**Tendon end versus muscle-tendon junction of the mouse soleus (1 to 385 of 1156)**

Hand-cut pieces from the tendon end of the mouse soleus were compared with pieces from the muscle-tendon junction of the same muscles. Moving from the junction into the tendon, muscle fibres give way to dense collagen matrix made by tenocytes.

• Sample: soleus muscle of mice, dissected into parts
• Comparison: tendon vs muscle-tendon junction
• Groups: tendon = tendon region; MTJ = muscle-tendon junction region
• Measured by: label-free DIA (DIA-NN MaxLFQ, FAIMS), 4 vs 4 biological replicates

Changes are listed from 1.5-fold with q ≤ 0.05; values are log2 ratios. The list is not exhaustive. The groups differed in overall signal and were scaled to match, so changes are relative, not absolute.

Of 3268 proteins tested, 644 were higher and 512 lower in “tendon” than in “MTJ”.

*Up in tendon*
symbol,accession,protein,log2 ratio,consistent replicates
Sec31b,Q3TZ89,Protein transport protein Sec31B,+6.3,2/2
Nt5e,Q61503,5'-nucleotidase,+5.3,4/4
Ppp1r13l,Q5I1X5,RelA-associated inhibitor,+5.2,4/4
Ampd2,Q9DBT5,AMP deaminase 2,+5.2,2/2
Spon2,Q8BMS2,Spondin-2,+5.0,2/2
Mfge8,P21956,Lactadherin,+4.9,4/4
Cyp2e1,Q05421,Cytochrome P450 2E1,+4.7,3/3
Gnpda2,Q9CRC9,Glucosamine-6-phosphate deaminase 2,+4.6,2/2
Agpat2,Q8K3K7,1-acyl-sn-glycerol-3-phosphate acyltransferase beta,+4.6,2/2
Afm,O89020,Afamin,+4.3,2/2
Hapln1,Q9QUP5,Hyaluronan and proteoglycan link protein 1,+4.3,2/2
Lemd3,Q9WU40,Inner nuclear membrane protein Man1,+4.1,2/2
Fasn,P19096,Fatty acid synthase,+4.1,4/4
Ces1f,Q91WU0,Carboxylesterase 1F,+4.1,2/2
Ca5b,Q9QZA0,"Carbonic anhydrase 5B, mitochondrial",+4.0,4/4
Scd1,P13516,Acyl-CoA desaturase 1,+3.9,2/2
Plxnb2,B2RXS4,Plexin-B2,+3.8,2/2
H2-Q10,P01898,"H-2 class I histocompatibility antigen, Q10 alpha chain",+3.8,2/2
Col6a5,A6H584,Collagen alpha-5(VI) chain,+3.7,3/3
Serpine2,Q07235,Glia-derived nexin,+3.7,4/4
Fgg,Q8VCM7,Fibrinogen gamma chain,+3.6,4/4
Enpep,P16406,Glutamyl aminopeptidase,+3.6,2/2
Rab23,P35288,Ras-related protein Rab-23,+3.6,4/4
Aoc3,O70423,Amine oxidase [copper-containing] 3,+3.6,4/4
Acaca,Q5SWU9,Acetyl-CoA carboxylase 1,+3.6,4/4
Fmod,P50608,Fibromodulin,+3.6,4/4
Thbs2,Q03350,Thrombospondin-2,+3.6,4/4
Echdc1,Q9D9V3,Ethylmalonyl-CoA decarboxylase,+3.5,3/3
Reck,Q9Z0J1,Reversion-inducing cysteine-rich protein with Kazal motifs,+3.5,2/2
Abcd2,Q61285,ATP-binding cassette sub-family D member 2,+3.5,2/2
Adissp,Q9D1K7,Adipose-secreted signaling protein,+3.5,2/2
Gnb2,P62880,Guanine nucleotide-binding protein G(I)/G(S)/G(T) subunit beta-2,+3.4,4/4
Slc4a1,P04919,Band 3 anion transport protein,+3.4,4/4
Lgals3,P16110,Galectin-3,+3.4,4/4
Matn2,O08746,Matrilin-2,+3.3,2/2
Col14a1,Q80X19,Collagen alpha-1(XIV) chain,+3.3,4/4
Ugdh,O70475,UDP-glucose 6-dehydrogenase,+3.3,4/4
Lyve1,Q8BHC0,Lymphatic vessel endothelial hyaluronic acid receptor 1,+3.3,3/3
Acly,Q91V92,ATP-citrate synthase,+3.3,4/4
Phgdh,Q61753,D-3-phosphoglycerate dehydrogenase,+3.3,4/4
Cyp27a1,Q9DBG1,"Sterol 26-hydroxylase, mitochondrial",+3.2,2/2
Clec10a,P49300,C-type lectin domain family 10 member A,+3.2,2/2
Serpind1,P49182,Heparin cofactor 2,+3.1,4/4
Slc25a10,Q9QZD8,Mitochondrial dicarboxylate carrier,+3.1,4/4
C5,P06684,Complement C5,+3.1,3/3
Anpep,P97449,Aminopeptidase N,+3.1,4/4
Prkar2b,P31324,cAMP-dependent protein kinase type II-beta regulatory subunit,+3.1,2/2
Thy1,P01831,Thy-1 membrane glycoprotein,+3.1,3/3
Vit,Q8VHI5,Vitrin,+3.1,4/4
Tmem43,Q9DBS1,Transmembrane protein 43,+3.1,4/4
Ces1d,Q8VCT4,Carboxylesterase 1D,+3.0,4/4
Comp,Q9R0G6,Cartilage oligomeric matrix protein,+3.0,4/4
Serpina10,Q8R121,Protein Z-dependent protease inhibitor,+3.0,2/2
Mcpt4,P21812,Mast cell protease 4,+3.0,4/4
Pltp,P55065,Phospholipid transfer protein,+3.0,2/2
Cpq,Q9WVJ3,Carboxypeptidase Q,+3.0,4/4
Kif13a,Q9EQW7,Kinesin-like protein KIF13A,+3.0,3/3
Ssr1,Q9CY50,Translocon-associated protein subunit alpha,+3.0,4/4
Nagk,Q9QZ08,N-acetyl-D-glucosamine kinase,+2.9,2/2
Kng1,O08677,Kininogen-1,+2.9,4/4
Cd109,Q8R422,CD109 antigen,+2.9,3/3
F13a1,Q8BH61,Coagulation factor XIII A chain,+2.9,4/4
Sirpa,P97797,Tyrosine-protein phosphatase non-receptor type substrate 1,+2.9,3/3
Ces1c,P23953,Carboxylesterase 1C,+2.9,4/4
Por,P37040,NADPH--cytochrome P450 reductase,+2.9,4/4
Idi1,P58044,Isopentenyl-diphosphate Delta-isomerase 1,+2.9,2/2
Ubap1,Q8BH48,Ubiquitin-associated protein 1,+2.9,2/2
Coro1a,O89053,Coronin-1A,+2.8,4/4
G6pdx,Q00612,Glucose-6-phosphate 1-dehydrogenase X,+2.8,4/4
Mpp1,P70290,55 kDa erythrocyte membrane protein,+2.8,3/3
Bgn,P28653,Biglycan,+2.8,4/4
Srm,Q64674,Spermidine synthase,+2.8,3/3
Myof,Q69ZN7,Myoferlin,+2.8,4/4
Pon3,Q62087,Serum paraoxonase/lactonase 3,+2.8,4/4
Slc44a1,Q6X893,Choline transporter-like protein 1,+2.8,4/4
Thbs1,P35441,Thrombospondin-1,+2.8,4/4
Cadm3,Q99N28,Cell adhesion molecule 3,+2.7,4/4
Tgfbi,P82198,Transforming growth factor-beta-induced protein ig-h3,+2.7,4/4
Spta1,P08032,"Spectrin alpha chain, erythrocytic 1",+2.7,4/4
Nucb2,P81117,Nucleobindin-2,+2.7,4/4
Arf4,P61750,ADP-ribosylation factor 4,+2.7,2/2
Golim4,Q8BXA1,Golgi integral membrane protein 4,+2.7,4/4
Susd2,Q9DBX3,Sushi domain-containing protein 2,+2.7,3/3
Twf1,Q91YR1,Twinfilin-1,+2.7,4/4
Anxa2,P07356,Annexin A2,+2.7,4/4
Amy2a5,P00688,Pancreatic alpha-amylase 2a5,+2.7,2/2
Atl3,Q91YH5,Atlastin-3,+2.7,4/4
Pygl,Q9ET01,"Glycogen phosphorylase, liver form",+2.7,3/3
Itih2,Q61703,Inter-alpha-trypsin inhibitor heavy chain H2,+2.7,4/4
Ank1,Q02357,Ankyrin-1,+2.7,4/4
Ddost,O54734,Dolichyl-diphosphooligosaccharide--protein glycosyltransferase 48 kDa subunit,+2.7,4/4
Pc,Q05920,"Pyruvate carboxylase, mitochondrial",+2.7,4/4
Ikbip,Q9DBZ1,Inhibitor of nuclear factor kappa-B kinase-interacting protein,+2.7,3/3
F2,P19221,Prothrombin,+2.7,4/4
Apoe,P08226,Apolipoprotein E,+2.7,4/4
Fbln5,Q9WVH9,Fibulin-5,+2.6,2/2
Serpina1e,Q00898,Alpha-1-antitrypsin 1-5,+2.6,4/4
Lrp1,Q91ZX7,Prolow-density lipoprotein receptor-related protein 1,+2.6,4/4
Polr2e,Q80UW8,"DNA-directed RNA polymerases I, II, and III subunit RPABC1",+2.6,3/3
Ripk1,Q60855,Receptor-interacting serine/threonine-protein kinase 1,+2.6,2/2
Sult1a1,P52840,Sulfotransferase 1A1,+2.6,4/4
Fcgrt,Q61559,IgG receptor FcRn large subunit p51,+2.6,4/4
Fetub,Q9QXC1,Fetuin-B,+2.6,3/3
Orm1,Q60590,Alpha-1-acid glycoprotein 1,+2.6,2/2
Gpat3,Q8C0N2,Glycerol-3-phosphate acyltransferase 3,+2.6,3/3
Tmtc3,Q8BRH0,Protein O-mannosyl-transferase TMTC3,+2.6,2/2
Cr1l,Q64735,Complement component receptor 1-like protein,+2.6,2/2
Gsta3,P30115,Glutathione S-transferase A3,+2.6,3/3
Rpn2,Q9DBG6,Dolichyl-diphosphooligosaccharide--protein glycosyltransferase subunit 2,+2.6,4/4
Serpina1d,Q00897,Alpha-1-antitrypsin 1-4,+2.6,4/4
A1bg,Q19LI2,Alpha-1B-glycoprotein,+2.6,2/2
Wdr82,Q8BFQ4,WD repeat-containing protein 82,+2.6,2/2
Vtn,P29788,Vitronectin,+2.6,4/4
Sfxn1,Q99JR1,Sideroflexin-1,+2.6,4/4
Glul,P15105,Glutamine synthetase,+2.5,4/4
Ambp,Q07456,Protein AMBP,+2.5,4/4
Ncstn,P57716,Nicastrin,+2.5,3/3
Plin1,Q8CGN5,Perilipin-1,+2.5,4/4
Cdh11,P55288,Cadherin-11,+2.5,2/2
C3,P01027,Complement C3,+2.5,4/4
S100a9,P31725,Protein S100-A9,+2.5,2/2
Inhca,Q9DBD0,Inhibitor of carbonic anhydrase,+2.5,4/4
Slc25a1,Q8JZU2,"Tricarboxylate transport protein, mitochondrial",+2.5,2/2
Chad,O55226,Chondroadherin,+2.5,3/3
Rcor1,Q8CFE3,REST corepressor 1,+2.5,2/2
Fbln2,P37889,Fibulin-2,+2.5,2/2
Serpina6,Q06770,Corticosteroid-binding globulin,+2.5,4/4
Ganab,Q8BHN3,Neutral alpha-glucosidase AB,+2.5,4/4
Ahctf1,Q8CJF7,Protein ELYS,+2.5,4/4
Uqcrfs1,Q9CR68,"Cytochrome b-c1 complex subunit Rieske, mitochondrial",+2.5,4/4
Gpx1,P11352,Glutathione peroxidase 1,+2.5,4/4
Gnaq,P21279,Guanine nucleotide-binding protein G(q) subunit alpha,+2.4,4/4
Serpina3k,P07759,Serine protease inhibitor A3K,+2.4,4/4
Fn1,P11276,Fibronectin,+2.4,4/4
Plvap,Q91VC4,Plasmalemma vesicle-associated protein,+2.4,2/2
Rras,P10833,Ras-related protein R-Ras,+2.4,4/4
Mrc1,Q61830,Macrophage mannose receptor 1,+2.4,4/4
Tmed2,Q9R0Q3,Transmembrane emp24 domain-containing protein 2,+2.4,4/4
Tnik,P83510,Traf2 and NCK-interacting protein kinase,+2.4,3/3
Mbl2,P41317,Mannose-binding protein C,+2.4,4/4
Rab6a/Rab6b,P35279,Ras-related protein Rab-6A,+2.4,4/4
Cfh,P06909,Complement factor H,+2.4,4/4
Mpz,P27573,Myelin protein P0,+2.4,2/2
Col12a1,Q60847,Collagen alpha-1(XII) chain,+2.4,4/4
Col6a6,Q8C6K9,Collagen alpha-6(VI) chain,+2.4,4/4
Snrpd3,P62320,Small nuclear ribonucleoprotein Sm D3,+2.3,4/4
Plxdc2,Q9DC11,Plexin domain-containing protein 2,+2.3,4/4
Ik,Q9Z1M8,Protein Red,+2.3,4/4
Acss3,Q14DH7,"Acyl-CoA synthetase short-chain family member 3, mitochondrial",+2.3,2/2
Clu,Q06890,Clusterin,+2.3,4/4
Casq1,O09165,Calsequestrin-1,+2.3,4/4
Serping1,P97290,Plasma protease C1 inhibitor,+2.3,4/4
Gc,P21614,Vitamin D-binding protein,+2.3,4/4
Apoc1,P34928,Apolipoprotein C-I,+2.3,4/4
P03987,P03987,Ig gamma-3 chain C region,+2.3,4/4
Ighm,P01872,Immunoglobulin heavy constant mu,+2.3,4/4

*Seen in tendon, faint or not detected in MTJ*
gene,accession,name,replicates detected
Asb6,Q91ZU1,Ankyrin repeat and SOCS box protein 6,4/4
Ibsp,Q61711,Integrin-binding sialoprotein,4/4
Spp1,P10923,Osteopontin,4/4
Sec61a1,P61620,Protein transport protein Sec61 subunit alpha isoform 1,4/4
Ptgis,O35074,Prostacyclin synthase,4/4
Gstt3,Q99L20,Glutathione S-transferase theta-3,4/4
Ywhaq,P68254,14-3-3 protein theta,4/4
Snrpf,P62307,Small nuclear ribonucleoprotein F,4/4
Epb42,P49222,Protein 4.2,4/4
Ndufa4l2,Q4FZG9,NADH dehydrogenase [ubiquinone] 1 alpha subcomplex subunit 4-like 2,4/4
Faf2,Q3TDN2,FAS-associated factor 2,4/4
Mgp,P19788,Matrix Gla protein,4/4
Rab3d,P35276,Ras-related protein Rab-3D,4/4
Csad,Q9DBE0,Cysteine sulfinic acid decarboxylase,4/4
Scara3,Q8C850,Scavenger receptor class A member 3,4/4
Clec3a,Q9EPW4,C-type lectin domain family 3 member A,4/4
Isoc1,Q91V64,Isochorismatase domain-containing protein 1,4/4
Sparc,P07214,SPARC,4/4
Omd,O35103,Osteomodulin,4/4
Ermp1,Q3UVK0,Endoplasmic reticulum metallopeptidase 1,4/4
Aldh1a7,O35945,"Aldehyde dehydrogenase, cytosolic 1",4/4
C9,P06683,Complement component C9,4/4
Spcs3,Q6ZWQ7,Signal peptidase complex subunit 3,4/4
Aacs,Q9D2R0,Acetoacetyl-CoA synthetase,4/4
C8a,Q8K182,Complement component C8 alpha chain,4/4
Adh7,Q64437,All-trans-retinol dehydrogenase [NAD(+)] ADH7,4/4
Rab4b,Q91ZR1,Ras-related protein Rab-4B,4/4
Cyp2f2,P33267,Cytochrome P450 2F2,4/4
Sdf4,Q61112,45 kDa calcium-binding protein,4/4
Acsm3,Q3UNX5,"Acyl-coenzyme A synthetase ACSM3, mitochondrial",4/4
Bub3,Q9WVA3,Mitotic checkpoint protein BUB3,4/4
Cd163,Q2VLH6,Scavenger receptor cysteine-rich type 1 protein M130,4/4
Pfkl,P12382,"ATP-dependent 6-phosphofructokinase, liver type",4/4
Cpn1,Q9JJN5,Carboxypeptidase N catalytic chain,4/4
Arhgef12,Q8R4H2,Rho guanine nucleotide exchange factor 12,4/4
Itga9,B8JK39,Integrin alpha-9,4/4
Pck1,Q9Z2V4,"Phosphoenolpyruvate carboxykinase, cytosolic [GTP]",4/4
Itpr3,P70227,"Inositol 1,4,5-trisphosphate-gated calcium channel ITPR3",4/4
Sort1,Q6PHU5,Sortilin,4/4
C1s1,Q8CG14,Complement C1s-1 subcomponent,4/4
Gna13,P27601,Guanine nucleotide-binding protein subunit alpha-13,4/4
Cox6a1,P43024,"Cytochrome c oxidase subunit 6A1, mitochondrial",4/4
Itga2,Q62469,Integrin alpha-2,4/4
Ctss,O70370,Cathepsin S,4/4
Pam,P97467,Peptidyl-glycine alpha-amidating monooxygenase,4/4
Inpp1,P49442,Inositol polyphosphate 1-phosphatase,4/4
Rdh11,Q9QYF1,Retinol dehydrogenase 11,4/4
Farp1,F8VPU2,"FERM, ARHGEF and pleckstrin domain-containing protein 1",4/4
Pdgfra,P26618,Platelet-derived growth factor receptor alpha,4/4
Prkcb,P68404,Protein kinase C beta type,4/4
Dpp7,Q9ET22,Dipeptidyl peptidase 2,4/4
Clec11a,O88200,C-type lectin domain family 11 member A,4/4
Tlr3,Q99MB1,Toll-like receptor 3,4/4
Rab34,Q64008,Ras-related protein Rab-34,4/4

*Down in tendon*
symbol,accession,protein,log2 ratio,consistent replicates
Khdc4,Q3TCX3,KH homology domain-containing protein 4,-5.1,2/2
Smpx,Q9DC77,Small muscular protein,-4.1,3/3
Ndufa10,Q99LC3,"NADH dehydrogenase [ubiquinone] 1 alpha subcomplex subunit 10, mitochondrial",-3.6,4/4
Arpp19,P56212,cAMP-regulated phosphoprotein 19,-3.4,4/4
Acp1,Q9D358,Low molecular weight phosphotyrosine protein phosphatase,-3.3,3/3
Ash2l,Q91X20,Set1/Ash2 histone methyltransferase complex subunit ASH2,-3.2,2/2
Cox6c,Q9CPQ1,Cytochrome c oxidase subunit 6C,-3.2,4/4
Nup85,Q8R480,Nuclear pore complex protein Nup85,-3.0,4/4
Cavin4,A2AMM0,Caveolae-associated protein 4,-3.0,4/4
Ciao1,Q99KN2,Probable cytosolic iron-sulfur protein assembly protein CIAO1,-2.9,3/3
Q8WUR0,Q8WUR0,Protein C19orf12 homolog,-2.8,3/3
Cdc34,Q8CFI2,Ubiquitin-conjugating enzyme E2 R1,-2.7,2/2
Nisch,Q80TM9,Nischarin,-2.7,3/3
Glrx5,Q80Y14,"Glutaredoxin-related protein 5, mitochondrial",-2.7,2/2
Styxl2,Q148W8,Serine/threonine/tyrosine-interacting-like protein 2,-2.7,2/2
Ndufa3,Q9CQ91,NADH dehydrogenase [ubiquinone] 1 alpha subcomplex subunit 3,-2.7,4/4
E0CYV9,E0CYV9,Uncharacterized protein C4orf54 homolog,-2.6,3/3
Pdlim1,O70400,PDZ and LIM domain protein 1,-2.6,4/4
Stac3,Q8BZ71,SH3 and cysteine-rich domain-containing protein 3,-2.6,4/4
Tcap,O70548,Telethonin,-2.6,3/3
Gsto1,O09131,Glutathione S-transferase omega-1,-2.6,4/4
Lmcd1,Q8VEE1,LIM and cysteine-rich domains protein 1,-2.6,4/4
Cox5b,P19536,"Cytochrome c oxidase subunit 5B, mitochondrial",-2.6,4/4
Naa50,Q6PGB6,N-alpha-acetyltransferase 50,-2.6,4/4
Mecom,P14404,Histone-lysine N-methyltransferase MECOM,-2.5,4/4
Fkbp3,Q62446,Peptidyl-prolyl cis-trans isomerase FKBP3,-2.5,4/4
Atp5mk,Q78IK2,"ATP synthase F(0) complex subunit k, mitochondrial",-2.5,3/3
Chtop,Q9CY57,Chromatin target of PRMT1 protein,-2.5,4/4
Adam17,Q9Z0F8,Disintegrin and metalloproteinase domain-containing protein 17,-2.5,3/3
Ndufa7,Q9Z1P6,NADH dehydrogenase [ubiquinone] 1 alpha subcomplex subunit 7,-2.5,4/4
Mlip,Q5FW52,Muscular LMNA-interacting protein,-2.5,3/3
Aarsd1,Q3THG9,Alanyl-tRNA editing protein Aarsd1,-2.5,4/4
Nfasc,Q810U3,Neurofascin,-2.5,2/2
Macrod1,Q922B1,ADP-ribose glycohydrolase MACROD1,-2.5,4/4
Ubap2,Q91VX2,Ubiquitin-associated protein 2,-2.5,3/3
Tnni2,P13412,"Troponin I, fast skeletal muscle",-2.5,4/4
Msrb3,Q8BU85,"Methionine-R-sulfoxide reductase B3, mitochondrial",-2.5,4/4
Cfl2,P45591,Cofilin-2,-2.4,4/4
Mpc1,P63030,Mitochondrial pyruvate carrier 1,-2.4,4/4
Mrpl53,Q9D1H8,Large ribosomal subunit protein mL53,-2.4,3/3
Farsb,Q9WUA2,Phenylalanine--tRNA ligase beta subunit,-2.3,4/4
Smtnl1,Q99LM3,Smoothelin-like protein 1,-2.3,4/4
Cyb5r1,Q9DB73,NADH-cytochrome b5 reductase 1,-2.3,4/4
Atox1,O08997,Copper transport protein ATOX1,-2.3,4/4
Rfk,Q8CFV9,Riboflavin kinase,-2.3,2/2
Angptl2,Q9R045,Angiopoietin-related protein 2,-2.3,4/4
Ppp1r3a,Q99MR9,Protein phosphatase 1 regulatory subunit 3A,-2.3,3/3
Otud6b,Q8K2H2,Deubiquitinase OTUD6B,-2.3,4/4
Mapt,P10637,Microtubule-associated protein tau,-2.3,4/4
Sms,P97355,Spermine synthase,-2.3,4/4
Nf1,Q04690,Neurofibromin,-2.3,3/3
Mmab,Q9D273,Corrinoid adenosyltransferase MMAB,-2.2,4/4
Nom1,Q3UFM5,Nucleolar MIF4G domain-containing protein 1,-2.2,3/3
Eri3,Q8C460,ERI1 exoribonuclease 3,-2.2,3/3
Ensa,P60840,Alpha-endosulfine,-2.2,4/4
Scfd1,Q8BRF7,Sec1 family domain-containing protein 1,-2.2,4/4
Mustn1,Q99JI1,Musculoskeletal embryonic nuclear protein 1,-2.2,4/4
Speg,Q62407,Striated muscle-specific serine/threonine-protein kinase,-2.2,4/4
Mrpl47,Q8K2Y7,Large ribosomal subunit protein uL29m,-2.2,4/4
Trim54,Q9ERP3,Tripartite motif-containing protein 54,-2.2,3/3
Asrgl1,Q8C0M9,Isoaspartyl peptidase/L-asparaginase,-2.2,4/4
Ankrd2,Q9WV06,Ankyrin repeat domain-containing protein 2,-2.2,4/4
Mrpl12,Q9DB15,Large ribosomal subunit protein bL12m,-2.2,3/3
Ldb3,Q9JKS4,LIM domain-binding protein 3,-2.2,4/4
Myl6b,Q8CI43,Myosin light chain 6B,-2.2,4/4
Cmc2,Q8K199,COX assembly mitochondrial protein 2 homolog,-2.2,4/4
Hspb8,Q9JK92,Heat shock protein beta-8,-2.1,4/4
Larp4b,Q6A0A2,La-related protein 4B,-2.1,3/3
Rab12,P35283,Ras-related protein Rab-12,-2.1,4/4
Lmod3,E9QA62,Leiomodin-3,-2.1,3/3
Mrps5,Q99N87,Small ribosomal subunit protein uS5m,-2.1,4/4
Gga1,Q8R0H9,ADP-ribosylation factor-binding protein GGA1,-2.1,4/4
Pgp,Q8CHP8,Glycerol-3-phosphate phosphatase,-2.1,4/4
Mrpl58,Q8R035,Large ribosomal subunit protein mL62,-2.1,3/3
Ccdc9b,A3KGF9,Coiled-coil domain-containing protein 9B,-2.1,2/2
Tmem126a,Q9D8Y1,Transmembrane protein 126A,-2.1,4/4
Cpped1,Q8BFS6,Serine/threonine-protein phosphatase CPPED1,-2.1,4/4
Fkbp1a,P26883,Peptidyl-prolyl cis-trans isomerase FKBP1A,-2.1,3/3
Csrp3,P50462,Cysteine and glycine-rich protein 3,-2.1,3/3
Capzb,P47757,F-actin-capping protein subunit beta,-2.1,4/4
Coq8a,Q60936,"Atypical kinase COQ8A, mitochondrial",-2.1,4/4
Pin4,Q9CWW6,Peptidyl-prolyl cis-trans isomerase NIMA-interacting 4,-2.1,2/2
Mrpl57,Q9CQF8,Large ribosomal subunit protein mL63,-2.1,2/2
Uqcrb,Q9D855,Cytochrome b-c1 complex subunit 7,-2.1,4/4
Slmap,Q3URD3,Sarcolemmal membrane-associated protein,-2.1,4/4
Map2k6,P70236,Dual specificity mitogen-activated protein kinase kinase 6,-2.1,4/4
Dnajb5,O89114,DnaJ homolog subfamily B member 5,-2.1,2/2
Fahd1,Q8R0F8,"Oxaloacetate tautomerase FAHD1, mitochondrial",-2.1,4/4
Cacnb1,Q8R3Z5,Voltage-dependent L-type calcium channel subunit beta-1,-2.0,4/4
Selenot,P62342,Thioredoxin reductase-like selenoprotein T,-2.0,3/3
Suclg1,Q9WUM5,"Succinate--CoA ligase [ADP/GDP-forming] subunit alpha, mitochondrial",-2.0,4/4
Tpm1,P58771,Tropomyosin alpha-1 chain,-2.0,4/4
Ube2b,P63147,Ubiquitin-conjugating enzyme E2 B,-2.0,4/4
Ndufs2,Q91WD5,"NADH dehydrogenase [ubiquinone] iron-sulfur protein 2, mitochondrial",-2.0,4/4
Cdk5,P49615,Cyclin-dependent kinase 5,-2.0,4/4
Ndufa13,Q9ERS2,NADH dehydrogenase [ubiquinone] 1 alpha subcomplex subunit 13,-2.0,4/4
Cmya5,Q70KF4,Cardiomyopathy-associated protein 5,-2.0,4/4
Synpo2,Q91YE8,Synaptopodin-2,-2.0,4/4
Tfam,P40630,"Transcription factor A, mitochondrial",-2.0,4/4
Atp5f1e,P56382,"ATP synthase F(1) complex subunit epsilon, mitochondrial",-2.0,4/4
Ablim2,Q8BL65,Actin-binding LIM protein 2,-2.0,4/4
Tnnc1,P19123,"Troponin C, slow skeletal and cardiac muscles",-2.0,4/4
Lmod2,Q3UHZ5,Leiomodin-2,-1.9,3/3
Apoo,Q9DCZ4,MICOS complex subunit Mic26,-1.9,4/4
Ndufs1,Q91VD9,"NADH-ubiquinone oxidoreductase 75 kDa subunit, mitochondrial",-1.9,4/4
Rpl36,P47964,Large ribosomal subunit protein eL36,-1.9,4/4
Ciapin1,Q8WTY4,Anamorsin,-1.9,4/4
Tpm3,P21107,Tropomyosin alpha-3 chain,-1.9,4/4
Cox5a,P12787,"Cytochrome c oxidase subunit 5A, mitochondrial",-1.9,4/4
Mrps14,Q9CR88,Small ribosomal subunit protein uS14m,-1.9,2/2
Fyttd1,Q91Z49,UAP56-interacting factor,-1.9,3/3
Atp1b1,P14094,Sodium/potassium-transporting ATPase subunit beta-1,-1.9,4/4
Pdlim5,Q8CI51,PDZ and LIM domain protein 5,-1.9,4/4
Ndufa2,Q9CQ75,NADH dehydrogenase [ubiquinone] 1 alpha subcomplex subunit 2,-1.9,4/4
Tmod4,Q9JLH8,Tropomodulin-4,-1.9,4/4
Ppif,Q99KR7,"Peptidyl-prolyl cis-trans isomerase F, mitochondrial",-1.9,4/4
Smim12,Q78RX3,Small integral membrane protein 12,-1.9,2/2
Nudt9,Q8BVU5,"ADP-ribose pyrophosphatase, mitochondrial",-1.9,3/3
Nrap,Q80XB4,Nebulin-related-anchoring protein,-1.9,4/4
Naca,P70670,"Nascent polypeptide-associated complex subunit alpha, muscle-specific form",-1.9,4/4
Idh2,P54071,"Isocitrate dehydrogenase [NADP], mitochondrial",-1.9,4/4
Mcee,Q9D1I5,"Methylmalonyl-CoA epimerase, mitochondrial",-1.9,4/4
Nexn,Q7TPW1,Nexilin,-1.9,4/4
Mtres1,Q9CQF4,Mitochondrial transcription rescue factor 1,-1.8,4/4
Prkcq,Q02111,Protein kinase C theta type,-1.8,3/3
Ndufa6,Q9CQZ5,NADH dehydrogenase [ubiquinone] 1 alpha subcomplex subunit 6,-1.8,4/4
Bzw2,Q2L4X1,eIF5-mimic protein 1,-1.8,4/4
Ghitm,Q91VC9,Growth hormone-inducible transmembrane protein,-1.8,2/2
Surf6,P70279,Surfeit locus protein 6,-1.8,3/3
Homer1,Q9Z2Y3,Homer protein homolog 1,-1.8,4/4
Atp1a2,Q6PIE5,Sodium/potassium-transporting ATPase subunit alpha-2,-1.8,4/4
Ndufa5,Q9CPP6,NADH dehydrogenase [ubiquinone] 1 alpha subcomplex subunit 5,-1.8,4/4
Jph1,Q9ET80,Junctophilin-1,-1.8,4/4
Ndufa9,Q9DC69,"NADH dehydrogenase [ubiquinone] 1 alpha subcomplex subunit 9, mitochondrial",-1.8,4/4
Txn2,P97493,"Thioredoxin, mitochondrial",-1.8,4/4
Ndrg2,Q9QYG0,Protein NDRG2,-1.8,4/4
Pcmt1,P23506,Protein-L-isoaspartate(D-aspartate) O-methyltransferase,-1.8,4/4
Homer2,Q9QWW1,Homer protein homolog 2,-1.8,3/3
Inpp4b,Q6P1Y8,"Type II inositol 3,4-bisphosphate 4-phosphatase",-1.8,4/4
Ndufb9,Q9CQJ8,NADH dehydrogenase [ubiquinone] 1 beta subcomplex subunit 9,-1.8,4/4
Wdr26,Q8C6G8,WD repeat-containing protein 26,-1.8,2/2
Pcyt2,Q922E4,Ethanolamine-phosphate cytidylyltransferase,-1.8,4/4
Ddt,O35215,D-dopachrome decarboxylase,-1.8,4/4
Ndufb8,Q9D6J5,"NADH dehydrogenase [ubiquinone] 1 beta subcomplex subunit 8, mitochondrial",-1.8,4/4
Cs,Q9CZU6,"Citrate synthase, mitochondrial",-1.8,4/4
Naa15,Q80UM3,"N-alpha-acetyltransferase 15, NatA auxiliary subunit",-1.8,3/3
Ndufv2,Q9D6J6,"NADH dehydrogenase [ubiquinone] flavoprotein 2, mitochondrial",-1.8,4/4
Nt5c3a,Q9D020,Cytosolic 5'-nucleotidase 3A,-1.8,4/4
Bag3,Q9JLV1,BAG family molecular chaperone regulator 3,-1.8,4/4
Bnip3,O55003,BCL2/adenovirus E1B 19 kDa protein-interacting protein 3,-1.8,4/4
Rps29,P62274,Small ribosomal subunit protein uS14,-1.8,3/3
Trdn,E9Q9K5,Triadin,-1.8,4/4
Pkia,P63248,cAMP-dependent protein kinase inhibitor alpha,-1.8,3/3
Fhl1,P97447,Four and a half LIM domains protein 1,-1.8,4/4
Ktn1,Q61595,Kinectin,-1.8,4/4

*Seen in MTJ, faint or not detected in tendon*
gene name,protein id,protein name,replicates detected
C1qbp,O35658,"Complement component 1 Q subcomponent-binding protein, mitochondrial",4/4
Cox17,P56394,Cytochrome c oxidase copper chaperone,4/4
Ube2m,P61082,NEDD8-conjugating enzyme Ubc12,4/4
Isca1,Q9D924,"Iron-sulfur cluster assembly 1 homolog, mitochondrial",4/4
Timm10,P62073,Mitochondrial import inner membrane translocase subunit Tim10,4/4
Camsap1,A2AHC3,Calmodulin-regulated spectrin-associated protein 1,4/4
Otud7b,B2RUR8,OTU domain-containing protein 7B,4/4
Timm8b,P62077,Mitochondrial import inner membrane translocase subunit Tim8 B,4/4
Gsta2/Gsta1,P10648,Glutathione S-transferase A2,4/4
Nos1,Q9Z0J4,Nitric oxide synthase 1,4/4
Timm10b,Q9WV96,Mitochondrial import inner membrane translocase subunit Tim10 B,4/4
Oxnad1,Q8VE38,Oxidoreductase NAD-binding domain-containing protein 1,4/4
Oga,Q9EQQ9,Protein O-GlcNAcase,4/4
Pde4dip,Q80YT7,Myomegalin,4/4
Dab2ip,Q3UHC7,Disabled homolog 2-interacting protein,4/4
Ppp1r11,Q8K1L5,E3 ubiquitin-protein ligase PPP1R11,4/4
Tpd52,Q62393,Tumor protein D52,4/4
Bckdk,O55028,Branched-chain alpha-ketoacid dehydrogenase kinase,4/4
Ifrd1,P19182,Interferon-related developmental regulator 1,4/4
Fhod1,Q6P9Q4,FH1/FH2 domain-containing protein 1,4/4

Matrix proteins (Fmod, Hapln1, Col6a5, Thbs2, Spon2, Mgp) and lipogenic enzymes (Fasn, Acaca, Scd1, Agpat2) are higher in the tendon end, whereas muscle proteins (Smpx, Tcap, Cavin4, Stac3) and mitochondrial subunits are lower. Lipogenic enzymes and bone proteins (Ibsp, Spp1) may partly come from fat and bone next to the tendon. Plasma proteins such as fibrinogen, afamin and inter-alpha-trypsin inhibitor also rise, which may point to more blood in the tendon pieces.